# yjbM – GTP pyrophosphokinase YjbM, Bacillus subtilis

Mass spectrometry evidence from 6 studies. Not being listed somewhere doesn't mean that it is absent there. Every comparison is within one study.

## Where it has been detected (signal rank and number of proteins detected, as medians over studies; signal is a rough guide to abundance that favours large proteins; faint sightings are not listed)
- pellicle biofilm [rank 1100 of 2500 (1 study)]
- cultured cells [rank 1000 of 1700 (5 studies, 580 to 1100)]

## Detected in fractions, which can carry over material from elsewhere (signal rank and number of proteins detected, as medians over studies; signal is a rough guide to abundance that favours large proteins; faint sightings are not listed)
- cultured cells, soluble fraction [rank 470 of 1700 (1 study)]

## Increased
- Bacillus subtilis PY79 wild-type cells; 3% ethanol (60 min) vs untreated: 2.1x (n=3)
- Bacillus subtilis PY79 cells with clean deletion of rsbRA-rsbS and all other stressosome components; 3% ethanol (60 min) vs untreated, in stressosome deletion strain: 2.8x (n=3)
- Bacillus subtilis PY79 cells with stop codons in rsbRA and rsbS and deletion of other stressosome components; 3% ethanol (60 min) vs untreated, in rsbRA/rsbS stop-codon strain: 1.9x (n=3)
- Bacillus subtilis 168 cells grown in LB; transition phase vs late exponential phase, (p)ppGpp0 ymcA double mutant: 2.7x (n=4)

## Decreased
- Bacillus subtilis 168 cells grown in LB; ymcA deletion vs (p)ppGpp0 parent, late exponential phase: 2.6x (n=4)